C-C chemokine receptor type 2 (Ccr2) in Mus musculus

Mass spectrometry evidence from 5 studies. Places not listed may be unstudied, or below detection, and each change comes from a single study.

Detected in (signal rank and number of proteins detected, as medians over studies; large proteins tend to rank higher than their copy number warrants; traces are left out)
spinal cord macrophages  #610 of 8400 (1 study)
γδT17 cells  #2800 of 6100 (1 study)
bone marrow inflammatory monocytes  #3400 of 6700 (1 study)

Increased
Compound 27 Elovl1 inhibitor (7 days) vs vehicle, in membrane fraction of bone marrow cells from INR leukemic mice co-cultured with bone marrow endothelial cells: 2× (n=3)

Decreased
Compound 27 Elovl1 inhibitor (5 days) vs vehicle, in cytoplasmic fraction of bone marrow cells from INR leukemic mice co-cultured with bone marrow endothelial cells: 1.5× (n=3)

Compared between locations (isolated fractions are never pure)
TIS vs parental cell lysate, in Mus musculus T-cell blasts: quantified only in CD8 TIS (n=3)
exosomes vs parental cell lysate, in Mus musculus T-cell blasts: quantified only in CD8 exosomes (n=3)